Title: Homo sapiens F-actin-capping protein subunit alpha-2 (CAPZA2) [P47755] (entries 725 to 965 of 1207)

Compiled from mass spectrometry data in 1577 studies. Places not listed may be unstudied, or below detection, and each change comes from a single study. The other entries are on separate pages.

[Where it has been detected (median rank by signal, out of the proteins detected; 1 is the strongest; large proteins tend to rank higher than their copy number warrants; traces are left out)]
  SK-N-BE(2) cells [#1600 of 6600 (2 studies, 1600 to 1700)]
  MDA-MB-231 cells [#1300 of 4300 (36 studies, middle half 840 to 1700)]
  SUIT-2.028 cells [#840 of 1700 (1 study)]
  HGEK-16 gingival keratinocytes (Homo sapiens with Aggregatibacter aphrophilus) [#1200 of 3300 (1 study)]
  hepatocyte spheroids [#1100 of 3200 (3 studies, 530 to 1500)]
  KM12C cells [#1700 of 6800 (1 study)]
  MUTZ-3 cells [#1300 of 4200 (1 study)]
  iPSC-derived neural stem cells [#790 of 1500 (1 study)]
  nasal mucosa [#1000 of 2400 (2 studies, 430 to 1600)]
  sweat [#630 of 940 (1 study)]
  MelJuSo cells [#1500 of 5000 (2 studies, 790 to 2100)]
  NCI-H2030 cells [#1600 of 5600 (2 studies, 1500 to 1600)]
  renal proximal tubular epithelial cells [#1800 of 7500 (1 study)]
  hippocampal graft (Homo sapiens with Mus musculus) [#1800 of 7600 (1 study)]
  intervertebral disc (Homo sapiens with Mycobacterium tuberculosis) [#780 of 1400 (1 study)]
  renal proximal tubular epithelial cells (Homo sapiens with BK polyomavirus) [#1800 of 7500 (1 study)]
  K562 cells [#1600 of 5900 (23 studies, middle half 1100 to 1900)]
  KMS-34 cells [#1400 of 4700 (1 study)]
  RD cells [#1900 of 7700 (2 studies, 870 to 2800)]
  WaGa cells (Homo sapiens with Merkel cell polyomavirus) [#1400 of 4200 (1 study)]
  differentiated neural progenitor cells [#1600 of 5900 (1 study)]
  esophagus [#1200 of 3400 (5 studies, 270 to 2000)]
  HGEK-16 gingival keratinocytes (Homo sapiens with Aggregatibacter aphrophilus with Aggregatibacter actinomycetemcomitans) [#1200 of 3300 (1 study)]
  gingiva [#810 of 1400 (1 study)]
  lymphoblastoid cells [#1300 of 3600 (2 studies, 1100 to 1500)]
  A673 cells [#1700 of 5900 (2 studies, 1400 to 1900)]
  cerebrospinal fluid [#680 of 1000 (1 study)]
  T-ALL cells [#1500 of 4800 (2 studies, 860 to 2100)]
  craniopharyngioma [#1300 of 3600 (1 study)]
  U937 cells [#1600 of 5400 (6 studies, 840 to 2700)]
  LNCaP cells [#1500 of 5000 (8 studies, middle half 1300 to 1800)]
  HGEK-16 gingival keratinocytes (Homo sapiens with Aggregatibacter actinomycetemcomitans) [#1300 of 3300 (1 study)]
  neural stem cell spheroids [#1100 of 2600 (1 study)]
  C1R cells [#1000 of 2200 (1 study)]
  proximal tubular epithelial cells [#1800 of 6400 (1 study)]
  lung airway cells [#850 of 1500 (1 study)]
  RERF-LC-KJ cells [#1300 of 3300 (1 study)]
  SCC61 cells [#1300 of 3300 (1 study)]
  CaOV3 cells [#1600 of 5000 (1 study)]
  iPSC-derived neuronal cells [#1900 of 7600 (1 study)]
  terminal ileum [#870 of 1500 (1 study)]
  SK-N-BE(2) cells (Homo sapiens with Human alphaherpesvirus 3) [#1700 of 5600 (1 study)]
  surgical drain fluid [#920 of 1700 (1 study)]
  NBL-S cells [#1400 of 3900 (1 study)]
  fibroblasts (Homo sapiens with Human betaherpesvirus 5) [#1900 of 6900 (1 study)]
  RC-K8 cells [#2000 of 7800 (1 study)]
  1BR3-hTERT cells [#1900 of 7400 (1 study)]
  JSQ-3 cells [#1300 of 3300 (1 study)]
  Hs 578T cells [#1700 of 5600 (2 studies, 1300 to 2100)]
  endometrial stromal cells [#810 of 1300 (1 study)]
  LP-1 cells [#2100 of 8100 (1 study)]
  astrocytes (Homo sapiens with Human immunodeficiency virus 1 with Severe acute respiratory syndrome coronavirus 2) [#1700 of 5600 (1 study)]
  KYSE-270 cells [#2100 of 8300 (1 study)]
  urothelial tumor cells [#1400 of 3700 (1 study)]
  astrocytes (Homo sapiens with Severe acute respiratory syndrome coronavirus 2) [#1700 of 5600 (1 study)]
  valve interstitial cells [#2000 of 7600 (1 study)]
  distal colon [#920 of 1600 (1 study)]
  triple-negative breast cancer cells [#1100 of 2300 (1 study)]
  SNU-C5 cells (Homo sapiens with Escherichia coli) [#2200 of 9100 (1 study)]
  OCI-Ly1 cells [#2100 of 7900 (1 study)]
  drain fluid [#890 of 1500 (1 study)]
  3D intestinal model (Homo sapiens with Entamoeba histolytica) [#820 of 1200 (1 study)]
  C-28/I2 cells [#1400 of 3800 (1 study)]
  NCI-H1568 cells [#2000 of 7200 (1 study)]
  ascending colon [#1100 of 2300 (1 study)]
  UMRC-2 cells [#1100 of 2400 (1 study)]
  intrahepatic cholangiocarcinoma cell lines [#1200 of 2700 (1 study)]
  A549 cells (Homo sapiens with Human adenovirus C serotype 5) [#1800 of 5600 (1 study)]
  breast cell lines [#1100 of 2300 (1 study)]
  proximal colon [#930 of 1600 (1 study)]
  differentiated neurons [#1300 of 3200 (1 study)]
  NALM-6 cells [#2100 of 8100 (1 study)]
  pericytes [#1900 of 6500 (1 study)]
  SeAx cells [#1400 of 3500 (1 study)]
  lymph node perfusate [#930 of 1500 (1 study)]
  hepatocytes [#1400 of 3500 (7 studies, 590 to 1600)]
  OV231 cells [#2100 of 7200 (1 study)]
  LPS141 cells [#2000 of 6600 (1 study)]
  BT-20 cells [#1900 of 6000 (2 studies, 840 to 2900)]
  SNU-C5 cells [#2200 of 8000 (1 study)]
  patient-derived tumoroids [#2000 of 6600 (1 study)]
  RD cells (Homo sapiens with Enterovirus A71) [#1300 of 2600 (1 study)]
  glioblastoma stem cells [#1300 of 2900 (2 studies, 1200 to 1500)]
  LM2 cells [#2100 of 7400 (1 study)]
  MCF7-TR cells [#880 of 1300 (1 study)]
  bone marrow stromal stem cells [#1500 of 3700 (1 study)]
  low-grade serous ovarian carcinoma cell lines [#1800 of 5500 (1 study)]
  THP-1 cells (Homo sapiens with Semliki Forest virus) [#1800 of 4900 (1 study)]
  OCI cells [#1300 of 2900 (1 study)]
  iPSC-derived cardioids [#1700 of 4600 (1 study)]
  KM12 cells [#2100 of 6700 (1 study)]
  VM-Cub-1 cells [#1200 of 2400 (1 study)]
  testis [#1600 of 3900 (2 studies, 450 to 2700)]
  bone marrow plasma cells [#1800 of 4900 (2 studies, 1600 to 2000)]
  KM12SM cells [#2100 of 6700 (1 study)]
  pleura [#1900 of 5500 (1 study)]
  uterine fluid [#1300 of 2400 (1 study)]
  SK-OV-3 cells [#1700 of 4400 (4 studies, 640 to 2500)]
  293T cells (Homo sapiens with Severe acute respiratory syndrome coronavirus 2) [#2300 of 7600 (1 study)]
  NCI-H23 cells [#1900 of 5400 (2 studies, 870 to 3000)]
  293T cells [#2300 of 7600 (1 study)]
  PC-3 and PC-3M cells [#1400 of 2600 (1 study)]
  KCNR cells [#2500 of 8700 (1 study)]
  prostate tumor orthograft (Homo sapiens with Mus musculus) [#1500 of 3000 (1 study)]
  Ewing sarcoma xenograft tumors (Homo sapiens with Mus musculus) [#2000 of 5600 (1 study)]
  Expi293F cells [#1600 of 3400 (1 study)]
  HK-2 cells (Homo sapiens with Severe acute respiratory syndrome coronavirus 2) [#1800 of 4300 (1 study)]
  NB1 cells [#2500 of 8300 (2 studies, 1600 to 3300)]
  BT-549 cells [#2100 of 5900 (4 studies, 1100 to 3500)]
  DAOY cells [#2100 of 5900 (2 studies, 530 to 3700)]
  Ishikawa cells [#2000 of 5400 (2 studies, 1000 to 3000)]
  synovial membrane [#2300 of 7000 (1 study)]
  JeKo-1 cells [#2000 of 5500 (1 study)]
  fibroblasts (Homo sapiens with Murine respirovirus) [#2400 of 7300 (1 study)]
  B-ALL cells [#1200 of 1800 (1 study)]
  pericytes (Homo sapiens with Human immunodeficiency virus 1 with Severe acute respiratory syndrome coronavirus 2) [#2200 of 6500 (1 study)]
  T2 cells [#1900 of 4700 (1 study)]
  HSMM-C3 cells [#1800 of 4100 (1 study)]
  SEM cells [#2500 of 8100 (1 study)]
  osteosarcoma cells [#2400 of 7100 (1 study)]
  PEO1 cells [#2200 of 6300 (1 study)]
  HBLAK cells [#1400 of 2400 (1 study)]
  urothelial cells [#2500 of 7500 (1 study)]
  pancreatic ductal adenocarcinoma xenograft (Homo sapiens with Mus musculus) [#1500 of 2800 (1 study)]
  143B cells [#1900 of 4500 (1 study)]
  Huh7 cells (Homo sapiens with MERS coronavirus) [#2400 of 6900 (1 study)]
  pericytes (Homo sapiens with Severe acute respiratory syndrome coronavirus 2) [#2300 of 6500 (1 study)]
  NCI-H292 cells [#1300 of 2000 (1 study)]
  NCI-H838 cells [#1700 of 3100 (1 study)]
  urothelial cells (Homo sapiens with BK polyomavirus) [#2600 of 7500 (1 study)]
  Huh7 cells (Homo sapiens with SARS coronavirus) [#2400 of 6500 (1 study)]
  CHME3 cells [#1900 of 3800 (1 study)]
  OKF6/TERT1 cells [#2000 of 4100 (1 study)]
  SF188 cells [#1600 of 2800 (1 study)]
  SCC-25 cells [#1800 of 3300 (1 study)]
  SNU-423 cells [#2600 of 6600 (1 study)]
  prostate cancer cells [#2900 of 8400 (2 studies, 1100 to 4700)]
  BeWo b30 cells [#2000 of 4000 (1 study)]
  giant cell tumor of bone cells [#2700 of 7000 (1 study)]
  diffuse intrinsic pontine glioma cells [#1600 of 2600 (1 study)]
  pancreatic neuroendocrine neoplasm [#2700 of 7000 (1 study)]
  Hep3B2.1-7 cells [#2600 of 6600 (1 study)]
  JJN-3 cells [#3000 of 8400 (1 study)]
  OMM2.3 cells [#1900 of 3300 (1 study)]
  A549 cells (Homo sapiens with Simian adenovirus Y25 with Severe acute respiratory syndrome coronavirus 2) [#2600 of 6400 (1 study)]
  92-1 cells [#1800 of 2900 (1 study)]
  HFF cells infected with parasites (Toxoplasma gondii with Homo sapiens) [#2100 of 4000 (1 study)]
  A1847 cells [#2200 of 4400 (1 study)]
  HaCaT cells (Homo sapiens with Human alphaherpesvirus 1) [#2500 of 5800 (1 study)]
  OVCAR-8 cells [#2700 of 6300 (2 studies)]
  SK-N-SH cells (Homo sapiens with Severe acute respiratory syndrome coronavirus 2) [#2300 of 4600 (1 study)]
  H1944 cells [#1700 of 2700 (1 study)]
  MAST109 cells [#3200 of 8700 (1 study)]
  tumor [#2700 of 6200 (1 study)]
  THP-1 macrophages (Homo sapiens with Vaccinia virus) [#2900 of 7200 (1 study)]
  Mast97 cells [#3200 of 8700 (1 study)]
  IMR-32 cells [#2000 of 3200 (1 study)]
  U1 cells (Homo sapiens with Human immunodeficiency virus 1) [#2800 of 6400 (1 study)]
  SQ20B cells [#2000 of 3200 (1 study)]
  HCT-15 cells [#2700 of 5900 (2 studies, 2200 to 3200)]
  NIH:OVCAR-3 cells [#2500 of 4900 (1 study)]
  RH36 cells [#2300 of 4300 (1 study)]
  intracellular in epithelial cells (Pseudomonas aeruginosa with Homo sapiens) [#2400 of 4200 (1 study)]
  HSC-6 cells [#2100 of 3200 (1 study)]
  MDA-MB-231-LM2 cells [#2800 of 5600 (1 study)]
  NCI-H929 cells [#3400 of 8500 (1 study)]
  kidney tubules [#2600 of 5000 (1 study)]
  cervical squamous cell carcinoma cells [#3100 of 6300 (1 study)]
  A431/CCKBR cells [#2300 of 3500 (1 study)]
  mesangial cells [#3300 of 6800 (1 study)]
  ES-2 cells [#3000 of 4800 (1 study)]
  embryoid bodies [#3700 of 7200 (1 study)]
  KM12L4a cells [#3400 of 5600 (1 study)]
  HEK293T cells (Homo sapiens with Severe acute respiratory syndrome coronavirus 2) [#3300 of 5200 (1 study)]
  Flp-In T-REx 293 cells [#4800 of 8300 (1 study)]

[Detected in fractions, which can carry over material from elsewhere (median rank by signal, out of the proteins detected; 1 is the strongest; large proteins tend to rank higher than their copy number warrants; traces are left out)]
  IMR-90 cells, soluble fraction [#220 of 7100 (1 study)]
  THP-1 macrophages, lipid droplets [#110 of 1600 (1 study)]
  LS1034 cells, culture medium [#250 of 5700 (1 study)]
  HUVEC, culture medium [#210 of 3100 (1 study)]
  virions (Human betaherpesvirus 5 with Homo sapiens) [#230 of 2800 (1 study)]
  brain microvascular endothelial cells, extracellular vesicles [#220 of 2200 (2 studies, 210 to 220)]
  iPSC-derived cardiomyocytes, culture medium [#190 of 1500 (1 study)]
  retina, extracellular vesicles [#180 of 1300 (1 study)]
  NBL-S cells, plasma membrane [#350 of 4800 (1 study)]
  foreskin fibroblasts, nucleus [#350 of 4500 (1 study)]
  SW480 cells, culture medium [#370 of 5100 (1 study)]
  trophectoderm stem cells, extracellular vesicles [#260 of 2300 (1 study)]
  iPSC-derived motor neurons, synaptosomes [#350 of 3300 (1 study)]
  brain white matter, myelin [#410 of 4600 (1 study)]
  16HBE14o- cells, microvesicles [#380 of 3800 (1 study)]
  T cells, extracellular vesicles [#150 of 560 (1 study)]
  Capan-2 cells, culture medium [#150 of 560 (1 study)]
  amniotic epithelial cells, culture medium [#190 of 890 (1 study)]
  SK-N-BE(2)-C cells, plasma membrane [#450 of 4900 (1 study)]
  LAPC-4 cells, extracellular vesicles [#490 of 5600 (1 study)]
  NGP cells, plasma membrane [#490 of 5500 (1 study)]
  iPSC-derived astrocytes, extracellular vesicles [#410 of 3600 (1 study)]
  cerebral cortex, microvessels [#530 of 6100 (1 study)]
  MCF7 cells, extracellular vesicles [#360 of 2600 (1 study)]
  Jurkat cells, extracellular vesicles [#390 of 3100 (2 studies, 330 to 450)]
  blood plasma, extracellular vesicles [#200 of 830 (1 study)]
  DiFi cells, supermeres [#240 of 1100 (2 studies, 180 to 290)]
  16HBE14o- cells, microvesicles (Homo sapiens with Mycobacteroides abscessus) [#490 of 4500 (1 study)]
  platelets, extracellular vesicles [#210 of 810 (1 study)]
  brain, extracellular vesicles [#360 of 2400 (2 studies, 320 to 410)]
  skeletal muscle, mitochondria-enriched fraction [#240 of 1100 (1 study)]
  MDA-MB-231 cells, cytosol [#480 of 4200 (1 study)]
  aorta, anion exchange late peak [#260 of 1200 (1 study)]
  foreskin fibroblasts, cytoplasm [#570 of 5900 (1 study)]
  ascites, extracellular vesicles [#430 of 2900 (1 study)]
  AGS cells, extracellular vesicles (Homo sapiens with Helicobacter pylori) [#310 of 1600 (1 study)]
  aorta, whole extract [#280 of 1200 (1 study)]
  seminal plasma, extracellular vesicles [#380 of 2200 (1 study)]
  amniotic mesenchymal stem cells, culture medium [#250 of 970 (1 study)]
  MHCC97L cells, culture medium [#270 of 1100 (1 study)]
  neutrophils, cytosol [#320 of 1500 (1 study)]
  NLF cells, plasma membrane [#540 of 4300 (1 study)]
  MIA PaCa-2 cells, soluble fraction [#370 of 2000 (1 study)]
  blood plasma, depleted of abundant proteins [#530 of 3900 (2 studies, 520 to 530)]
  NB-EBC1 cells, plasma membrane [#600 of 5000 (1 study)]
  iPSC-derived astrocytes, extracellular vesicles (Homo sapiens with JC polyomavirus) [#520 of 3600 (1 study)]
  platelets, secretome [#390 of 1900 (1 study)]
  umbilical vein endothelial cells, mitochondria (Homo sapiens with Acinetobacter baumannii) [#450 of 2600 (1 study)]
  aorta, heparin cation exchange peak [#390 of 1900 (1 study)]
  HEK293T cells, microsomes [#720 of 6400 (1 study)]
  dermal fibroblasts, extracellular matrix [#340 of 1400 (1 study)]
  fibroblasts, culture medium [#330 of 1300 (1 study)]
  amniotic fluid, extracellular vesicles [#580 of 4100 (2 studies, 410 to 750)]
  red blood cells, membranes [#300 of 1100 (1 study)]
  aorta, anion exchange early peak [#320 of 1200 (1 study)]
  placenta, extracellular matrix [#300 of 1100 (1 study)]
  lung, soluble fraction [#440 of 2300 (1 study)]
  HEK293T cells, lysosomes [#480 of 2700 (1 study)]
  3D bone model, culture medium [#450 of 2300 (1 study)]
  carotid atherosclerotic plaque, extracellular vesicles [#310 of 1100 (1 study)]
  BJ fibroblasts, protein aggregates [#370 of 1500 (1 study)]
  HEK293F cells, nucleus [#690 of 5100 (1 study)]
  Caco-2 cells, extracellular vesicles [#400 of 1700 (1 study)]
  fibroblasts, cytosol (Homo sapiens with Murine respirovirus) [#750 of 5900 (1 study)]
  fibroblasts, cytosol [#770 of 6100 (1 study)]
  HCC4018 cells, culture medium [#380 of 1500 (1 study)]